N-lysine methyltransferase SETD6 (SETD6), Homo sapiens [Q8TBK2]

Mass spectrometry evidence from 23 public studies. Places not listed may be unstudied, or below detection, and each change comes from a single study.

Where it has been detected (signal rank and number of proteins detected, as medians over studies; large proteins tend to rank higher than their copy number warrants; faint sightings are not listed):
embryoid bodies — rank 4500 of 9500 (1 study)
SK-MEL-2 cells — rank 4300 of 8000 (1 study)
induced pluripotent stem cells — rank 4600 of 7800 (3 studies, 4400 to 5200)
RKO cells — rank 4500 of 7000 (1 study)
U2OS cells — rank 5300 of 8700 (1 study)
Flp-In 293 cells — rank 5100 of 7700 (1 study)
LNCaP cells — rank 5500 of 8800 (1 study)
MM.1S cells — rank 5400 of 8300 (1 study)
HEK293T cells — rank 5400 of 8100 (1 study)
HEK293 Flp-In cells — rank 5800 of 8400 (1 study)
embryonic stem cells — rank 6200 of 9000 (1 study)
1321N1 cells — rank 7600 of 11000 (1 study)

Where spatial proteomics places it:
cytosol, including cytoskeleton (UniProt gives nucleus) — HCC827 cells, NCI-H322 cells

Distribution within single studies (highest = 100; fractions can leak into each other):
CCRF-SB cells 100, LC4-1 cells 87, TANOUE cells 76, Kasumi-9 cells 75, down to Jurkat cells 11

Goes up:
Torin vs DMSO, in cultured human cells (FamC set): 1.3-fold (n=4)
FBL knockdown vs scrambled control, 96 h, in cultured human cells: 1.4-fold (n=3)
TM9SF2 knockdown vs non-targeting shRNA control, in human H460 lung cancer cells: 2.1-fold (n=3)
5 uM brequinar (24 h) vs DMSO, in human PaTu-8902 pancreatic cancer cells: 1.3-fold (n=3)
5 uM brequinar (24 h) vs DMSO, in human PaTu-8988T pancreatic cancer cells: 1.5-fold (n=3)

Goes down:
CB039 (24 h) vs DMSO, in human HCT-116 colon cancer cells: 1.9-fold (n=4)
CB093 (24 h) vs DMSO, in human HCT-116 colon cancer cells: 1.6-fold (n=4)
day 1 vs day 0 of neuronal differentiation, in H9 human embryonic stem cells differentiating into induced neurons by NGN2 induction: 1.4-fold (n=2)
day 2 vs day 0 of neuronal differentiation, in H9 human embryonic stem cells differentiating into induced neurons by NGN2 induction: 1.7-fold (n=2)
day 4 vs day 0 of neuronal differentiation, in H9 human embryonic stem cells differentiating into induced neurons by NGN2 induction: 2.2-fold (n=2)
day 6 vs day 0 of neuronal differentiation, in H9 human embryonic stem cells differentiating into induced neurons by NGN2 induction: 2.7-fold (n=2); this study has 3 more such comparisons
day 7 of neuronal induction vs undifferentiated iPSCs, in human iPSC-derived cells carrying doxycycline-inducible NGN2, cultured feeder-free: quantified only in iPSC (n=3)
day 14 of neuronal induction vs undifferentiated iPSCs, in human iPSC-derived cells carrying doxycycline-inducible NGN2, cultured feeder-free: 2.1-fold (n=3)
day 17 of differentiation vs day 0, in human induced pluripotent stem cells differentiated into keratinocytes in culture: quantified only in Day 0 (n=5)
day 3 of neuronal differentiation vs undifferentiated iPSCs, in human KOLF2.1J iPSCs differentiated into neurons in culture: 1.9-fold (n=5)
day 7 of neuronal differentiation vs undifferentiated iPSCs, in human KOLF2.1J iPSCs differentiated into neurons in culture: 2.7-fold (n=5)
day 10 of neuronal differentiation vs undifferentiated iPSCs, in human KOLF2.1J iPSCs differentiated into neurons in culture: 3.1-fold (n=5)
day 14 of neuronal differentiation vs undifferentiated iPSCs, in human KOLF2.1J iPSCs differentiated into neurons in culture: 3-fold (n=5); this study has 2 more such comparisons
day 7 of differentiation vs day 0 iPSCs, in human Ff-I01 iPSCs differentiated into hepatocyte-like cells in 2D culture: 2.3-fold (n=3)
day 9 of differentiation vs day 0 iPSCs, in human Ff-I01 iPSCs differentiated into hepatocyte-like cells in 2D culture: 2.1-fold (n=3)
day 11 of differentiation vs day 0 iPSCs, in human Ff-I01 iPSCs differentiated into hepatocyte-like cells in 2D culture: 2.2-fold (n=3)
day 13 of differentiation vs day 0 iPSCs, in human Ff-I01 iPSCs differentiated into hepatocyte-like cells in 2D culture: 2.3-fold (n=3)
erdafitinib-resistant vs parental, in human JMSU1 bladder cancer cells: 1.7-fold (n=3)
JNJ-64619178 plus indisulam (96 h) vs DMSO, in human PSN1 pancreatic cancer cells: 2.6-fold (n=8)
differentiation for 10 days vs undifferentiated, wild type, in human SH-SY5Y neuroblastoma cells: 1.5-fold (n=3)